CCN family member 2 (Ccn2), Rattus norvegicus

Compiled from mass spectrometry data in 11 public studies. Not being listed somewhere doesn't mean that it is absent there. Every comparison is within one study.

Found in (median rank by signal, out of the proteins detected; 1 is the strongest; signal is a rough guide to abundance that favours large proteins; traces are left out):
• bone marrow mesenchymal stromal cells: rank 270 of 7300 (1 study)
• cardiac fibroblasts: rank 250 of 2800 (1 study)
• cardiomyocyte-neuron co-culture: rank 920 of 2500 (1 study)
• cerebrospinal fluid: rank 590 of 990 (1 study)
• cardiomyocytes: rank 1200 of 3000 (3 studies, 650 to 1800)
• atrial cardiomyocytes: rank 1600 of 4400 (1 study)

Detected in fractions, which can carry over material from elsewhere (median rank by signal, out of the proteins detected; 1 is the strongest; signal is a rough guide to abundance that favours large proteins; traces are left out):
• L6 myoblasts, membranes: rank 610 of 6200 (1 study)

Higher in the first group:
• 3 h after oleic acid vs before treatment [lung tissue of rats]: 2.5-fold (n=3)

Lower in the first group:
• 1 day of differentiation vs undifferentiated myoblasts [membrane-enriched fraction of rat L6 myoblast cell line differentiated into myotubes]: 1.5-fold (n=3)
• 3D spheroid culture vs 2D monolayer culture [primary cells from DMBA-induced mammary tumours of female Wistar rats, expanded in culture]: 2.6-fold (n=5)

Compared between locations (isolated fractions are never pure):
• cardiac fibroblasts vs cardiomyocytes [Rattus norvegicus]: 6.8-fold higher (n=3)
• defect callus with scaffold vs contralateral bone, diabetic rats, 21 days [femoral bone tissue of rats]: 1.5-fold higher (n=4)